MAFB (Transcription factor MafB) in Homo sapiens

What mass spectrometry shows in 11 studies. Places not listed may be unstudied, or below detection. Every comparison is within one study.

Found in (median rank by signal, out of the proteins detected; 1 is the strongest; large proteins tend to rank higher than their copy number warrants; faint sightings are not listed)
  THP-1 macrophages  #3200 of 5500 (4 studies, 2100 to 5000)
  HEK293 cells  #4500 of 9000 (2 studies, 4400 to 4700)
  iPSC-derived macrophages  #4600 of 9100 (1 study)
  LNCaP AI cells  #4700 of 6700 (1 study)

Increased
  human HEK293T cells | MG132 vs DMSO in complete medium | 3.6× (n=4)
  human HEK293T cells | MG132 vs DMSO in cysteine-free medium | 2.5× (n=4)

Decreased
  human LNCaP cells | compound T (48 h) vs DMSO | quantified only in LNCaP DMSO (n=3)
  human NCI-H660 cells | compound T (48 h) vs DMSO | 2.9× (n=3)
  PMA-differentiated human THP-1 macrophages | MVA infection (4 h) vs mock-infected (4 h) | 3× (n=2)
  PMA-differentiated human THP-1 macrophages | MVA infection (12 h) vs mock-infected (12 h) | 1.6× (n=2)
  PMA-differentiated human THP-1 macrophages | MVA infection with cytosine arabinoside (12 h) vs mock-infected (12 h) | 1.8× (n=2)

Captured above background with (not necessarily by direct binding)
  anti-MafB immunoprecipitates from human HEK-293 cells | MafB-transfected anti-MafB pull-down vs control pull-down | 58× (n=3)